**PARP12 Protein mono-ADP-ribosyltransferase PARP12, Homo sapiens [Q9H0J9] (entries 1 to 152 of 305)**

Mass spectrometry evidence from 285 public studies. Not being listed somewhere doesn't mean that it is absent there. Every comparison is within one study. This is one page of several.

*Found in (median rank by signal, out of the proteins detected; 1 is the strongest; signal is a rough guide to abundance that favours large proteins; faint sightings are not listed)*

soleus muscle: rank 1600 of 5800 (1 study)
SCC13 cells: rank 1600 of 4400 (1 study)
monocyte-derived macrophages: rank 2000 of 5700 (4 studies, 1800 to 3000)
lung microvascular endothelial cells: rank 1800 of 4600 (1 study)
renal proximal tubular epithelial cells: rank 2400 of 7500 (1 study)
MCF7-TR cells: rank 1600 of 3100 (1 study)
renal proximal tubular epithelial cells (Homo sapiens with BK polyomavirus): rank 2500 of 7500 (1 study)
urothelial cells: rank 2500 of 7500 (1 study)
urothelial cells (Homo sapiens with BK polyomavirus): rank 2600 of 7500 (1 study)
iPSC-derived microglia: rank 2400 of 6500 (3 studies, 1900 to 4300)
OCI-Ly1 cells: rank 2700 of 7900 (1 study)
neutrophils: rank 1700 of 2900 (1 study)
cultured breast cell line: rank 2600 of 6900 (1 study)
breast tumor: rank 2300 of 5400 (2 studies, 1400 to 3300)
DKFZ-BT40 cells: rank 2400 of 5600 (1 study)
HUVEC-CS cells: rank 2500 of 5900 (1 study)
THP-1 cells (Homo sapiens with Mycobacterium marinum): rank 1800 of 3100 (1 study)
iPSC-derived macrophages: rank 2700 of 7200 (2 studies, 2600 to 2900)
vertebra bone marrow: rank 2400 of 5400 (1 study)
neural progenitor cells: rank 2300 of 4900 (2 studies, 1300 to 3300)
metastatic pancreatic ductal adenocarcinoma tumor: rank 2800 of 7000 (1 study)
mesenchymal stem cells: rank 2700 of 6800 (1 study)
exocrine pancreas: rank 2800 of 6700 (1 study)
exocrine pancreas parenchyma: rank 2600 of 5900 (1 study)
skull: rank 2000 of 3300 (1 study)
circulating osteoprogenitor cells: rank 1900 of 2900 (1 study)
microglia: rank 3100 of 7200 (1 study)
pancreatic tumor: rank 3300 of 8200 (2 studies, 3100 to 3500)
lung: rank 3600 of 9800 (2 studies, 3300 to 3900)
esophagus: rank 2900 of 5900 (2 studies, 2400 to 3300)
primary hepatocytes: rank 2700 of 5400 (2 studies, 2700 to 2800)
pericytes: rank 3000 of 6500 (1 study)
trophectoderm-like cells: rank 3500 of 8600 (1 study)
2-cell embryo: rank 3000 of 6100 (1 study)
endothelial colony forming cells: rank 3500 of 8300 (1 study)
BT-20 cells: rank 3400 of 8100 (1 study)
limbal epithelial stem cells: rank 2500 of 4100 (1 study)
mature monocyte-derived dendritic cells: rank 2400 of 3800 (1 study)
A431 cells: rank 3400 of 7900 (1 study)
pancreatic stroma: rank 2800 of 5300 (1 study)
THP-1 cells: rank 3100 of 6200 (3 studies, 2700 to 4500)
Caco-2 cells (Homo sapiens with Severe acute respiratory syndrome coronavirus 2): rank 3400 of 7400 (1 study)
N/TERT-1 keratinocytes: rank 3200 of 6900 (1 study)
meibomian gland carcinoma cells: rank 2400 of 3800 (1 study)
LNCaP AI cells: rank 3200 of 6700 (1 study)
monocyte-derived mature dendritic cells: rank 2400 of 3900 (1 study)
urothelial tumoroids: rank 2400 of 3800 (1 study)
A549 cells (Homo sapiens with Influenza A virus): rank 3700 of 8800 (2 studies, 2800 to 4600)
pancreatic islets: rank 3000 of 5800 (2 studies, 2100 to 3900)
blood neutrophils: rank 2700 of 4500 (3 studies, 2500 to 3200)
colon goblet cells: rank 3300 of 6800 (1 study)
kidney tubular epithelial cells: rank 3900 of 9200 (1 study)
aortic endothelial cells: rank 3800 of 8600 (1 study)
LM2 cells: rank 3500 of 7400 (1 study)
lung adenocarcinoma cells: rank 3500 of 7100 (2 studies, 3100 to 3900)
carotid atherosclerotic plaque: rank 2700 of 4400 (1 study)
THP-1 macrophages: rank 3100 of 5500 (3 studies, 1500 to 3700)
liver endothelial cells: rank 3800 of 8400 (1 study)
Jurkat cells: rank 3600 of 7500 (6 studies, 2100 to 4500)
pericytes (Homo sapiens with Human immunodeficiency virus 1 with Severe acute respiratory syndrome coronavirus 2): rank 3400 of 6500 (1 study)
liver metastasis: rank 3500 of 7000 (1 study)
kidney endothelial cells: rank 3900 of 8500 (1 study)
hepatocytes: rank 3000 of 5200 (2 studies, 3000 to 3100)
monocyte-derived mature dendritic cells (Homo sapiens with Human alphaherpesvirus 1): rank 2600 of 3900 (1 study)
brain endothelial cells: rank 3900 of 8500 (1 study)
gingival fibroblasts (Homo sapiens with Human alphaherpesvirus 1): rank 3000 of 5200 (1 study)
CD4+ T cells: rank 3700 of 7700 (2 studies, 3600 to 3900)
MRC-5 cells (Homo sapiens with Simian adenovirus Y25 with Severe acute respiratory syndrome coronavirus 2): rank 3300 of 5900 (1 study)
ovarian tumor: rank 3800 of 8100 (2 studies, 3100 to 4600)
MRC-5 cells: rank 3300 of 5900 (1 study)
glioblastoma: rank 3900 of 8300 (2 studies, 2600 to 5100)
SUM159PT cells: rank 3500 of 6800 (2 studies, 3000 to 4100)
head and neck squamous cell carcinoma tumor: rank 4100 of 9200 (1 study)
pericytes (Homo sapiens with Severe acute respiratory syndrome coronavirus 2): rank 3500 of 6500 (1 study)
LS1034 cells: rank 3800 of 7900 (1 study)
colon: rank 3300 of 5600 (2 studies, 3000 to 3500)
DKFZ-BT66 cells: rank 3300 of 5700 (1 study)
DAOY cells: rank 3600 of 7000 (1 study)
HepG2 cells: rank 3900 of 7900 (4 studies, 940 to 5600)
breast: rank 3300 of 5900 (1 study)
bronchoalveolar lavage fluid: rank 3000 of 4600 (1 study)
CD4+CCR6+ T cells: rank 3100 of 5000 (1 study)
lung endothelial cells: rank 4100 of 8500 (1 study)
blood outgrowth endothelial cells: rank 4000 of 8300 (1 study)
KBM-7 cells: rank 3800 of 7500 (1 study)
pelvis bone marrow: rank 3300 of 5500 (1 study)
liver: rank 3300 of 5600 (5 studies, 2400 to 4000)
T cells: rank 3200 of 5300 (2 studies, 2900 to 3500)
luminal progenitor cells: rank 3400 of 5800 (1 study)
D283 Med cells: rank 4400 of 9600 (1 study)
Calu-3 cells (Homo sapiens with Severe acute respiratory syndrome coronavirus 2): rank 3900 of 7400 (3 studies, 3200 to 3900)
Caco-2 cells: rank 3900 of 7400 (1 study)
oral squamous cell carcinoma: rank 3000 of 4600 (1 study)
AML cells: rank 3500 of 6000 (1 study)
SW1463 cells: rank 4200 of 8600 (1 study)
cholangiocytes: rank 3900 of 7500 (1 study)
CD8+ CAR-T cells: rank 3600 of 6400 (1 study)
melanoma: rank 3900 of 7400 (2 studies, 3100 to 4600)
HUVEC: rank 4300 of 8900 (2 studies, 3700 to 4800)
DLD-1 cells: rank 4100 of 8100 (2 studies, 2800 to 5400)
SNU-C5 cells (Homo sapiens with Escherichia coli): rank 4400 of 9100 (1 study)
Calu-3 cells: rank 4000 of 7400 (2 studies, 3900 to 4100)
MOLT-4 cells: rank 3300 of 5000 (1 study)
naive T cells: rank 3400 of 5400 (1 study)
1321N1 cells: rank 4800 of 11000 (1 study)
Panc 10.05 cells: rank 3400 of 5500 (1 study)
SNU-C5 cells: rank 4100 of 8000 (1 study)
kidney: rank 3700 of 6400 (1 study)
cardiac endothelial cells: rank 4300 of 8400 (1 study)
K562 cells: rank 4000 of 7300 (12 studies, middle half 3500 to 4700)
OE33 cells: rank 3500 of 5500 (1 study)
peripheral blood mononuclear cells: rank 3700 of 6300 (1 study)
pancreas: rank 3700 of 6200 (3 studies, 1800 to 3800)
anterior lens capsule: rank 3500 of 5500 (1 study)
skin tumor: rank 3800 of 6500 (1 study)
JJN-3 cells: rank 4400 of 8400 (1 study)
HT-29 cells: rank 4300 of 8300 (4 studies, 2300 to 5100)
NCI-H1975 cells: rank 4300 of 7900 (1 study)
HFF-1 cells (Homo sapiens with Human betaherpesvirus 5): rank 3400 of 5100 (1 study)
memory T cells: rank 3600 of 5500 (1 study)
K029A cells: rank 3800 of 6300 (1 study)
THP-1 macrophages (Homo sapiens with Vaccinia virus): rank 4100 of 7200 (1 study)
thoracic aorta: rank 4000 of 6800 (1 study)
NCI-H1568 cells: rank 4100 of 7200 (1 study)
GP2d cells: rank 3800 of 6200 (1 study)
umbilical vein endothelial cells: rank 3900 of 6200 (2 studies, 3800 to 3900)
kidney cortex: rank 3900 of 6200 (1 study)
SK-MEL-2 cells: rank 4400 of 8000 (1 study)
LS180 cells: rank 5200 of 11000 (1 study)
fibroblasts: rank 4300 of 7500 (2 studies, 4200 to 4400)
LPS141 cells: rank 4500 of 8200 (1 study)
U2OS cells: rank 4500 of 8000 (5 studies, 3900 to 5000)
A375 cells: rank 4600 of 8500 (2 studies, 4500 to 4800)
MDA-MB-231 cells: rank 4300 of 7100 (8 studies, middle half 3800 to 4500)
HFFF2 cells (Homo sapiens with Human betaherpesvirus 5): rank 4200 of 6800 (1 study)
SW1990 cells: rank 4200 of 7000 (1 study)
BLM cells: rank 4500 of 7700 (1 study)
NCI-H2030 cells: rank 4000 of 6200 (1 study)
PSN1 cells: rank 4800 of 8900 (1 study)
giant cell tumor of bone cells: rank 4300 of 7000 (1 study)
intestinal epithelial cell monolayers: rank 3800 of 5500 (1 study)
Huh7 cells: rank 4700 of 8200 (5 studies, 2900 to 6800)
fibroblasts (Homo sapiens with Murine respirovirus): rank 4400 of 7300 (1 study)
MDA-MB-468 cells: rank 4900 of 8800 (2 studies, 3800 to 5900)
HFFF-TERT fibroblasts (Homo sapiens with human cytomegalovirus): rank 3900 of 5800 (1 study)
lymphoma cell lines: rank 5000 of 9100 (1 study)
OVCAR-8 cells: rank 4300 of 6600 (1 study)
ARPE-19 cells: rank 4800 of 8300 (1 study)
cultured cancer cells: rank 4800 of 8300 (1 study)
Ramos cells: rank 4300 of 6700 (2 studies, 4100 to 4500)
lung tumor: rank 4400 of 6800 (2 studies, 4100 to 4600)
GAMG cells: rank 4300 of 6600 (1 study)